## Urea active transporter (DUR3) in Saccharomyces cerevisiae

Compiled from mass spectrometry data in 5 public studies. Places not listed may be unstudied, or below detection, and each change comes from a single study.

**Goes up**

• nitrogen limitation (C/N 30) vs carbon limitation [Saccharomyces cerevisiae chemostat cultures at dilution rate 0.2 per hour]: 7.6-fold (n=2)
• nitrogen limitation (C/N 50) vs carbon limitation [Saccharomyces cerevisiae chemostat cultures at dilution rate 0.2 per hour]: 7.9-fold (n=2)
• nitrogen limitation (C/N 115) vs carbon limitation [Saccharomyces cerevisiae chemostat cultures at dilution rate 0.2 per hour]: 7-fold (n=2)

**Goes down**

• spe1 deletion vs wild type, both under 6 h nitrogen starvation [Saccharomyces cerevisiae BY4741 yeast cells]: 2.1-fold (n=4)
• atg13 deletion vs wild type, both under nitrogen starvation [Saccharomyces cerevisiae W303-derived yeast cells]: 1.7-fold (n=3)
• atg13 pho81 double deletion vs wild type, both under nitrogen starvation [Saccharomyces cerevisiae W303-derived yeast cells]: 1.5-fold (n=3)

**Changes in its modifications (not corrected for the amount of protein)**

• S564 and/or S567 phosphorylation (P33413): nitrogen starvation vs exponential growth, wild type [Saccharomyces cerevisiae wild-type cells grown in synthetic dextrose complete medium]: 2.8-fold higher (n=6)
• S567 phosphorylation (P33413): rapamycin for 1 h vs untreated, in npr1 deletion cells [Saccharomyces cerevisiae cells grown in synthetic dextrose complete medium]: 10-fold higher (n=3)
• S715 phosphorylation (P33413): rim15 deletion vs wild type, both treated with rapamycin for 1 h [Saccharomyces cerevisiae cells grown in synthetic dextrose complete medium]: 3.4-fold lower (n=3)
• S715 phosphorylation (P33413): nitrogen starvation vs exponential growth, wild type [Saccharomyces cerevisiae wild-type cells grown in synthetic dextrose complete medium]: 8.5-fold higher (n=6)
• S718 phosphorylation (P33413): rim15 deletion vs wild type, both treated with rapamycin for 1 h [Saccharomyces cerevisiae cells grown in synthetic dextrose complete medium]: 3.7-fold lower (n=3)
• S718 phosphorylation (P33413): nitrogen starvation vs exponential growth, wild type [Saccharomyces cerevisiae wild-type cells grown in synthetic dextrose complete medium]: 8.2-fold higher (n=6)
• T562 phosphorylation (P33413): rapamycin for 1 h vs untreated, in npr1 deletion cells [Saccharomyces cerevisiae cells grown in synthetic dextrose complete medium]: 9.9-fold higher (n=3)
• T714 phosphorylation (P33413): nitrogen starvation vs exponential growth, wild type [Saccharomyces cerevisiae wild-type cells grown in synthetic dextrose complete medium]: 7.9-fold higher (n=6)